BCKDK, Branched-chain alpha-ketoacid dehydrogenase kinase in Homo sapiens (entries 1 to 242 of 484)

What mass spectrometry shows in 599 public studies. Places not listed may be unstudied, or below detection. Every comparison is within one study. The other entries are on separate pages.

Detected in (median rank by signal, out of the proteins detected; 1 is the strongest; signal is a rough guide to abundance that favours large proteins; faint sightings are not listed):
* liver spheroids; rank 700 of 5900 (1 study)
* occipital artery; rank 800 of 4200 (1 study)
* renal proximal tubular epithelial cells; rank 1100 of 7500 (1 study)
* left ventricle myocardium; rank 710 of 2800 (1 study)
* renal proximal tubular epithelial cells (Homo sapiens with BK polyomavirus); rank 1200 of 7500 (1 study)
* primary hepatocytes; rank 1200 of 4900 (3 studies, 610 to 1300)
* left ventricle; rank 1200 of 5000 (5 studies, 1000 to 1400)
* temporal artery; rank 1100 of 4200 (1 study)
* DKFZ-BT40 cells; rank 1300 of 5600 (1 study)
* liver; rank 1300 of 4800 (18 studies, middle half 1000 to 1500)
* exocrine pancreas; rank 1500 of 5800 (2 studies, 1400 to 1500)
* HCC1937 cells; rank 1200 of 4100 (1 study)
* heart; rank 1300 of 4300 (2 studies, 1200 to 1300)
* hepatocyte spheroids; rank 1100 of 3200 (3 studies, 790 to 1400)
* LGG275 astrocytoma cells; rank 1500 of 5300 (1 study)
* heart left ventricle; rank 1400 of 4300 (4 studies, 1100 to 1900)
* hepatocytes; rank 1300 of 3500 (7 studies, 870 to 1500)
* skeletal muscle; rank 1200 of 3400 (2 studies, 1100 to 1400)
* iPSC-derived midbrain progenitor cells; rank 1700 of 6700 (1 study)
* VL-17A cells; rank 1700 of 6100 (1 study)
* HMC3 cells; rank 2000 of 8100 (2 studies, 1400 to 2500)
* MDA-MB-415 cells; rank 1400 of 4000 (1 study)
* perirhinal cortex; rank 1600 of 4900 (1 study)
* prostate cancer organoids; rank 1900 of 7100 (1 study)
* CA1 region of hippocampus; rank 1700 of 5300 (1 study)
* skin tumor; rank 1900 of 6500 (1 study)
* macrophages; rank 1500 of 3600 (2 studies, 920 to 2000)
* iPSC-derived cardiomyocytes; rank 1900 of 6200 (3 studies, 1600 to 2400)
* pancreas; rank 1600 of 4500 (5 studies, 1500 to 3800)
* myocardium; rank 1300 of 2800 (1 study)
* left atrium; rank 1900 of 5300 (1 study)
* right atrium; rank 1900 of 5200 (2 studies, 1600 to 2100)
* AsPC-1 cells; rank 1600 of 4000 (1 study)
* THP-1 cells; rank 1800 of 4800 (7 studies, 620 to 4300)
* kidney tubules; rank 1800 of 5000 (1 study)
* proximal tubular epithelial cells; rank 2100 of 6400 (1 study)
* PEO1 cells; rank 2100 of 6300 (1 study)
* monocyte-derived macrophages; rank 1900 of 5000 (8 studies, middle half 1600 to 2100)
* D283 Med cells; rank 2700 of 9600 (1 study)
* kidney cortex; rank 1900 of 4600 (2 studies, 1500 to 2200)
* 2-cell embryo; rank 2100 of 6100 (1 study)
* mature monocyte-derived dendritic cells (Homo sapiens with human herpesvirus 2); rank 1700 of 3800 (1 study)
* germinal vesicle oocytes; rank 2200 of 6000 (1 study)
* kidney; rank 1700 of 3600 (6 studies, 1500 to 2200)
* adrenal gland; rank 2200 of 6300 (3 studies, 1900 to 2300)
* prostate cancer cells; rank 2400 of 7100 (3 studies, 740 to 3500)
* granulosa cells; rank 1900 of 4600 (3 studies, 710 to 2500)
* LP-1 cells; rank 2500 of 8100 (1 study)
* entorhinal cortex; rank 2000 of 4800 (1 study)
* monocyte-derived mature dendritic cells (Homo sapiens with Human alphaherpesvirus 1); rank 1800 of 3900 (1 study)
* cholangiocytes; rank 2500 of 7500 (1 study)
* Flp-In T-REx 293 cells; rank 2700 of 8300 (1 study)
* organotypic epidermis; rank 2400 of 6700 (1 study)
* HepaRG cells; rank 1400 of 2200 (2 studies, 1100 to 1600)
* JJN-3 cells; rank 2700 of 8400 (1 study)
* articular chondrocytes; rank 2500 of 7200 (1 study)
* RH36 cells; rank 1900 of 4300 (1 study)
* OV231 cells; rank 2500 of 7200 (1 study)
* RCC4 cells; rank 2300 of 6300 (1 study)
* monocyte-derived mature dendritic cells (Homo sapiens with Human alphaherpesvirus 2); rank 1900 of 3900 (1 study)
* DKFZ-BT66 cells; rank 2300 of 5700 (1 study)
* OPM-2 cells; rank 2700 of 8100 (1 study)
* HEK293 Flp-In cells; rank 2800 of 8400 (1 study)
* THP-1 cells (Homo sapiens with Semliki Forest virus); rank 2100 of 4900 (1 study)
* microglia; rank 2600 of 7200 (1 study)
* bronchoalveolar lavage fluid; rank 2100 of 4600 (1 study)
* temporal cortex; rank 2100 of 4800 (2 studies, 2000 to 2200)
* monocyte-derived mature dendritic cells; rank 1900 of 3900 (1 study)
* monocytes; rank 1600 of 2800 (1 study)
* pancreatic islets; rank 2300 of 5800 (2 studies, 1900 to 2800)
* right atrial appendage; rank 1900 of 3900 (1 study)
* mature monocyte-derived dendritic cells; rank 1900 of 3800 (1 study)
* MOLM-13 cells; rank 2500 of 6600 (2 studies, 1900 to 3100)
* interventricular septum; rank 2300 of 5400 (1 study)
* prefrontal cortex; rank 2900 of 8500 (1 study)
* iPSC-derived macrophages; rank 2100 of 4500 (4 studies, 1700 to 2800)
* breast tumor; rank 2200 of 4600 (5 studies, 850 to 4300)
* HBLAK cells; rank 1600 of 2400 (1 study)
* exocrine pancreas parenchyma; rank 2500 of 5900 (1 study)
* THP-1 macrophages; rank 2400 of 5500 (5 studies, 1000 to 3700)
* OECM-1 cells; rank 2700 of 6700 (1 study)
* Merkel cell carcinoma xenograft tumor (Homo sapiens with Mus musculus); rank 3400 of 11000 (1 study)
* platelets; rank 2000 of 3800 (2 studies, 1300 to 2800)
* intestine; rank 1700 of 2600 (1 study)
* MM.1S cells; rank 2800 of 6800 (5 studies, 1100 to 5100)
* 1321N1 cells; rank 3500 of 11000 (1 study)
* iPSC-derived microglia; rank 2700 of 6500 (3 studies, 1300 to 4500)
* Expi293F cells; rank 2000 of 3400 (1 study)
* craniopharyngioma; rank 2400 of 5300 (1 study)
* colon organoids; rank 2900 of 7500 (1 study)
* mature monocyte-derived dendritic cells (Homo sapiens with human herpesvirus 1); rank 2100 of 3800 (1 study)
* SU.86.86 cells; rank 3000 of 7900 (1 study)
* monocytes (Homo sapiens with Zika virus); rank 1800 of 2800 (1 study)
* BT-20 cells; rank 2600 of 6000 (2 studies, 2000 to 3200)
* astrocytes (Homo sapiens with Human immunodeficiency virus 1 with Severe acute respiratory syndrome coronavirus 2); rank 2500 of 5600 (1 study)
* Flp-In 293 cells; rank 3000 of 7700 (1 study)
* urothelial cells (Homo sapiens with BK polyomavirus); rank 3000 of 7500 (1 study)
* myotubes; rank 1700 of 2500 (1 study)
* HSMM-C3 cells; rank 2200 of 4100 (1 study)
* iPSC-derived cardioids; rank 2300 of 4600 (1 study)
* RKO cells; rank 2800 of 6500 (6 studies, 2400 to 4200)
* BT-474 cells; rank 3000 of 7700 (2 studies, 2600 to 3400)
* TT cells; rank 3100 of 8100 (1 study)
* T-REx-293 cells; rank 3300 of 8900 (1 study)
* LNCaP cells; rank 2700 of 6000 (7 studies, 1300 to 3000)
* GSC456 glioblastoma stem cells; rank 2900 of 7000 (1 study)
* pericytes; rank 2800 of 6500 (1 study)
* HEK293T cells; rank 2900 of 6700 (20 studies, middle half 2500 to 4100)
* Calu-3 cells; rank 3000 of 7400 (2 studies, 2900 to 3100)
* transplanted colon organoids; rank 2900 of 6700 (1 study)
* pancreatic cancer cells; rank 2500 of 5100 (2 studies, 2300 to 2700)
* C-28/I2 cells; rank 2200 of 3800 (1 study)
* urothelial cells; rank 3100 of 7500 (1 study)
* kidney tubulointerstitium; rank 2900 of 6800 (1 study)
* N/TERT-1 keratinocytes; rank 2900 of 6900 (1 study)
* astrocytes (Homo sapiens with Severe acute respiratory syndrome coronavirus 2); rank 2700 of 5600 (1 study)
* HEK293T cells (Homo sapiens with Severe acute respiratory syndrome coronavirus 2); rank 2600 of 5200 (1 study)
* enteroids; rank 2800 of 6300 (1 study)
* astrocytes; rank 2700 of 5600 (1 study)
* AML cells; rank 2800 of 6300 (2 studies, 2800 to 2900)
* hippocampus; rank 2600 of 5000 (2 studies, 2100 to 3000)
* BE(2)-C cells; rank 3100 of 7400 (1 study)
* pleura; rank 2700 of 5500 (1 study)
* NCI-H929 cells; rank 3300 of 8500 (1 study)
* HepG2 cells; rank 3100 of 7200 (15 studies, middle half 2800 to 3600)
* H441 cells; rank 3200 of 7700 (2 studies, 3100 to 3300)
* colorectal adenoma; rank 2900 of 6300 (2 studies, 2500 to 3200)
* glioblastoma primary cells; rank 2100 of 3200 (1 study)
* RD cells; rank 3200 of 7700 (2 studies, 2700 to 3700)
* MEG-01 cells; rank 3100 of 7300 (2 studies, 1500 to 4800)
* intestinal organoid monolayers (Homo sapiens with microbial community); rank 2900 of 6300 (1 study)
* muscle-tendon tissue; rank 2000 of 3000 (1 study)
* UPMM3 cells; rank 2100 of 3200 (1 study)
* liver metastasis; rank 3100 of 7000 (1 study)
* SK-MEL-28 cells; rank 3900 of 11000 (1 study)
* pericytes (Homo sapiens with Severe acute respiratory syndrome coronavirus 2); rank 3000 of 6500 (1 study)
* pericytes (Homo sapiens with Human immunodeficiency virus 1 with Severe acute respiratory syndrome coronavirus 2); rank 3000 of 6500 (1 study)
* induced neurons; rank 3100 of 6700 (2 studies, 2800 to 3400)
* SH-SY5Y cells; rank 3500 of 8400 (7 studies, 2900 to 5500)
* H4 cells; rank 2700 of 5100 (1 study)
* iPSC-derived cardiomyocyte differentiation culture; rank 2500 of 4400 (1 study)
* cerebellum; rank 2200 of 3300 (1 study)
* LNCaP AI cells; rank 3100 of 6700 (1 study)
* cerebral cortex; rank 2900 of 5500 (4 studies, 2500 to 3500)
* intestinal epithelial cell monolayers; rank 2800 of 5500 (1 study)
* OMM2.3 cells; rank 2200 of 3300 (1 study)
* skin fibroblasts; rank 2500 of 4300 (2 studies, 1700 to 3300)
* KYSE-270 cells; rank 3500 of 8300 (1 study)
* Calu-3 cells (Homo sapiens with Severe acute respiratory syndrome coronavirus 2); rank 3300 of 7400 (4 studies, 2600 to 3700)
* head and neck squamous cell carcinoma tumor; rank 3700 of 9200 (1 study)
* endothelial colony forming cells; rank 3500 of 8300 (1 study)
* iPSC-derived cardiac cells; rank 3200 of 6800 (1 study)
* SCaBER cells; rank 2900 of 5400 (1 study)
* mesenchymal stem cells; rank 3300 of 7200 (2 studies, 2500 to 4100)
* lung tumor; rank 3200 of 6600 (3 studies, 3000 to 4800)
* induced pluripotent stem cells; rank 3500 of 7800 (11 studies, middle half 2900 to 4000)
* KGN cells; rank 2600 of 4200 (2 studies, 2100 to 3000)
* premotor cortex; rank 2400 of 3700 (1 study)
* fibroblasts; rank 3400 of 7600 (1 study)
* jejunal enteroids; rank 3200 of 6700 (1 study)
* U2OS cells; rank 3600 of 8300 (4 studies, 2700 to 4300)
* CD4+ T cells; rank 3500 of 7700 (2 studies, 2400 to 4500)
* T47D cells; rank 2700 of 4700 (6 studies, 1500 to 3900)
* CD34+ hematopoietic stem/progenitor cells; rank 3300 of 7000 (1 study)
* HT-1080 cells; rank 3600 of 8200 (3 studies, 2900 to 6100)
* WaGa cells (Homo sapiens with Merkel cell polyomavirus); rank 2600 of 4200 (1 study)
* SK-N-SH cells (Homo sapiens with Severe acute respiratory syndrome coronavirus 2); rank 2700 of 4600 (1 study)
* bile duct; rank 2700 of 4600 (1 study)
* MCF-7 cells; rank 3300 of 6600 (16 studies, middle half 2500 to 3800)
* Hs 578T cells; rank 3000 of 5600 (2 studies, 2500 to 3600)
* Huh7 xenograft tumor (Homo sapiens with Mus musculus); rank 2700 of 4400 (1 study)
* soleus muscle; rank 2800 of 4700 (2 studies, 1500 to 4000)
* anterior lens capsule; rank 3000 of 5500 (1 study)
* hippocampal graft (Homo sapiens with Mus musculus); rank 3500 of 7600 (1 study)
* induced hepatocytes; rank 3100 of 5900 (1 study)
* cultured adipocytes; rank 3100 of 6000 (1 study)
* HEK293 cells; rank 3400 of 7100 (27 studies, middle half 2900 to 4200)
* Ramos cells; rank 3400 of 6800 (1 study)
* 22Rv1 cells; rank 3200 of 6000 (4 studies, 860 to 4400)
* LX-2 cells; rank 3500 of 7300 (2 studies, 3100 to 3900)
* MUTZ-3 cells; rank 2700 of 4200 (1 study)
* MV4-11 cells; rank 3500 of 7000 (4 studies, 3100 to 3800)
* substantia nigra; rank 2900 of 5000 (2 studies, 2700 to 3200)
* MDA-MB-231 cells; rank 3200 of 6200 (9 studies, middle half 3100 to 4800)
* blastocyst; rank 3100 of 5800 (1 study)
* lung; rank 3900 of 8800 (3 studies, 3200 to 4800)
* peripheral blood mononuclear cells; rank 3200 of 5900 (2 studies, 3100 to 3200)
* H9 embryonic stem cells; rank 2800 of 4600 (1 study)
* embryoid bodies; rank 4100 of 9500 (1 study)
* hESC-derived organoids; rank 3500 of 7200 (1 study)
* NCI-H660 cells; rank 4100 of 9500 (1 study)
* umbilical vein endothelial cells; rank 3200 of 5900 (3 studies, 1400 to 3800)
* Panc-1 cells; rank 3600 of 7200 (4 studies, 3100 to 4000)
* NCI-H2030 cells; rank 3400 of 6500 (2 studies, 2600 to 4200)
* HepAD38 cells; rank 2800 of 4400 (1 study)
* Ishikawa cells; rank 3500 of 6800 (1 study)
* SK-N-BE(2) cells; rank 3400 of 6600 (2 studies, 3000 to 3800)
* metastatic pancreatic ductal adenocarcinoma tumor; rank 3600 of 7000 (1 study)
* synovial fibroblasts; rank 3300 of 6000 (1 study)
* ovarian tumor; rank 3700 of 7300 (3 studies, 2900 to 3900)
* ARPE-19 cells; rank 3900 of 8300 (1 study)
* SK-N-BE(2)-C cells; rank 2900 of 4700 (1 study)
* A-498 cells; rank 3700 of 7400 (1 study)
* thoracic aorta; rank 3500 of 6800 (1 study)
* OV81.2 cells; rank 3600 of 7200 (1 study)
* skin-derived mast cells; rank 2700 of 4100 (1 study)
* peripheral blood leukemia cells; rank 3200 of 5600 (3 studies, 2800 to 3400)
* lung adenocarcinoma cells; rank 3600 of 7100 (2 studies, 2200 to 5100)
* cortical organoids; rank 3000 of 4900 (1 study)
* placenta barrier model; rank 3600 of 7000 (1 study)
* Jurkat cells; rank 3900 of 8300 (2 studies, 3600 to 4200)
* NCI-H1975 cells; rank 3900 of 7900 (1 study)
* pluripotent stem cells; rank 3300 of 5600 (1 study)
* colon goblet cells; rank 3600 of 6800 (1 study)
* MD55A3 cells; rank 3800 of 7700 (1 study)
* MCF7 and T47D cells; rank 3800 of 7400 (1 study)
* T24 cells; rank 3300 of 5700 (3 studies, 1600 to 3700)
* THP-1 macrophages (Homo sapiens with Vaccinia virus); rank 3700 of 7200 (1 study)
* patient-derived tumoroids; rank 3600 of 6600 (1 study)
* SK-BR-3 cells; rank 3300 of 5600 (1 study)
* OCI-AML2 cells; rank 3200 of 5200 (2 studies, 2900 to 3400)
* HT-29 cells; rank 4200 of 9100 (3 studies, 3500 to 4300)
* OVCAR-3 cells; rank 4100 of 8700 (2 studies, 3900 to 4400)
* SK-N-BE(2) cells (Homo sapiens with Human alphaherpesvirus 3); rank 3300 of 5600 (1 study)
* A549 cells (Homo sapiens with Human adenovirus C serotype 5); rank 3300 of 5600 (1 study)
* cancer-associated fibroblasts; rank 3600 of 6700 (2 studies)
* BT-549 cells; rank 3800 of 7200 (2 studies, 3600 to 4000)
* dermal fibroblasts; rank 3400 of 5700 (6 studies, 2000 to 4300)
* LM3 cells; rank 3200 of 5300 (1 study)
* pancreatic stroma; rank 3300 of 5300 (1 study)
* mobilized peripheral blood CD34+ cells; rank 4100 of 8300 (1 study)
* MEL202 R625G-DEG cells; rank 4000 of 7900 (1 study)
* RPE1 cells; rank 3200 of 5100 (2 studies, 2600 to 3900)
* jejunal enterocytes; rank 3500 of 6200 (1 study)
* T cells; rank 3000 of 4600 (2 studies, 2600 to 3500)
* iPSC-derived astrocytes; rank 3700 of 6800 (4 studies, 2700 to 4800)
* brain; rank 3200 of 5100 (3 studies, 2300 to 3500)
* leukemic stem/progenitor cells; rank 4000 of 7800 (1 study)
* peripheral blood AML blasts; rank 3400 of 5500 (1 study)
* melanoma; rank 3900 of 7300 (1 study)
* keratinocytes; rank 3000 of 4400 (2 studies, 2600 to 3400)
* skin; rank 3200 of 5000 (2 studies, 3100 to 3400)